# Stkld1, Serine/threonine kinase-like domain-containing protein STKLD1 in Mus musculus

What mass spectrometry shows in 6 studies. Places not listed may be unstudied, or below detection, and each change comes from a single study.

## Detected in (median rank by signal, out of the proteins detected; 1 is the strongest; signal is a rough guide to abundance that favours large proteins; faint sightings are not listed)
• testis  rank 3100 of 8400 (1 study)
• sperm  rank 2600 of 4600 (2 studies, 2500 to 2700)
• round spermatids  rank 3400 of 7000 (1 study)

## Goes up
• sorted male germ cells from mouse testis | early diplotene vs late pachytene spermatocytes | 2.7× (n=3)

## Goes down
• sorted male germ cells from mouse testis | round spermatids vs late diplotene spermatocytes | 1.7× (n=3)
• testes of adult mice | Mov10l1 conditional knockout vs littermate control | 2.1× (n=5)
• testis of six-week-old male C57 mice | NHWD870 (4 mg/kg, 3 weeks) vs untreated | 1.5× (n=3)